## Mus musculus Alpi Alkaline phosphatase

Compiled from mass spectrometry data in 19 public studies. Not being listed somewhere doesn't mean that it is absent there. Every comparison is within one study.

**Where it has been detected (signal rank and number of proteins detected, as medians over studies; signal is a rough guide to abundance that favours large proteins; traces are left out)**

feces | #4 of 140 (1 study)
feces (microbial community with Mus musculus) | #42 of 500 (4 studies, 10 to 83)
feces (Mus musculus with microbial community) | #40 of 170 (1 study)
jejunum | #400 of 5500 (2 studies, 150 to 650)
intestine | #560 of 6000 (4 studies, 230 to 940)
ileum | #880 of 3800 (2 studies, 580 to 1200)
small intestine epithelium | #1000 of 4900 (1 study)
small intestine | #1200 of 2900 (2 studies, 320 to 2000)
intestinal epithelial cells | #4500 of 7300 (1 study)

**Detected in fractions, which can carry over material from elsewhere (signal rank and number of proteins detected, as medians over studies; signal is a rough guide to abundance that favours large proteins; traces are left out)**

intestinal organoids, mitochondria | #130 of 2700 (1 study)
intestine, integral membranes | #160 of 1900 (1 study)

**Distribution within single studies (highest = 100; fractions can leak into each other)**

small intestine 100, large intestine 17

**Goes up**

high-fat diet vs control diet [faeces of mice]: 2× (n=9)